## Homo sapiens Sodium-dependent lysophosphatidylcholine symporter 1 (MFSD2A)

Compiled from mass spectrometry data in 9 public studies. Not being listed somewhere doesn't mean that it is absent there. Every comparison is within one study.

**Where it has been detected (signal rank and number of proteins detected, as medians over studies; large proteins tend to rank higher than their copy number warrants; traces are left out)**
* COR-L24 cells | no. 1300 of 8500 (1 study)
* THP-1 macrophages | no. 2900 of 4900 (3 studies, 2800 to 3300)

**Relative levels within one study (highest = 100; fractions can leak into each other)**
* BT-549 cells 100, SK-BR-3 cells 65, HCC70 cells 53, HCC1954 cells 32, down to MCF7 cells 16
* SUM149PT cells 100, MDA-MB-157 cells 40, HCC38 cells 23, BT-20 cells 22, down to MCF7 cells 9
* COR-L24 cells 100

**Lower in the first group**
* squamous cell carcinoma vs adenocarcinoma, in early-stage non-small cell lung cancer tumours: 1.7× (n=32)
* large cell carcinoma vs adenocarcinoma, in early-stage non-small cell lung cancer tumours: 1.7× (n=22)
* MVA infection (12 h) vs mock-infected (12 h), in PMA-differentiated human THP-1 macrophages: 1.9× (n=2)
* MVA infection with cytosine arabinoside (12 h) vs mock-infected (12 h), in PMA-differentiated human THP-1 macrophages: 1.8× (n=2)
* temozolomide for 3 days vs untreated, in human U251 glioblastoma cells under continuous temozolomide treatment: 2× (n=5)
* temozolomide for 6 days vs untreated, in human U251 glioblastoma cells under continuous temozolomide treatment: 1.9× (n=5)
* temozolomide for 10 days vs untreated, in human U251 glioblastoma cells under continuous temozolomide treatment: 1.6× (n=5)
* temozolomide for 13 days vs untreated, in human U251 glioblastoma cells under continuous temozolomide treatment: 1.8× (n=5)
* temozolomide for 21 days vs untreated, in human U251 glioblastoma cells under continuous temozolomide treatment: 2.3× (n=5)

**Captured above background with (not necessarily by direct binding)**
* biotinylated glycoproteins vs non-biotinylated background, TECPR2 mutant cells, in cell surface of human 293T cells: quantified only in MUT surface (n=4)